**PRKCI – Protein kinase C, Chlorocebus sabaeus**

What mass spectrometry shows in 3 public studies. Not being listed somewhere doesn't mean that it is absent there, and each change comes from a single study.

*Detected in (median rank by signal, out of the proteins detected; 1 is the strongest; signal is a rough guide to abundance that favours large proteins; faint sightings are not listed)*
COS-7 cells: no. 2800 of 7900 (1 study)
Vero E6 cells (Chlorocebus sabaeus with Severe acute respiratory syndrome coronavirus 2): no. 3200 of 5300 (2 studies, 2800 to 3500)
Vero E6 cells: no. 3600 of 6100 (1 study)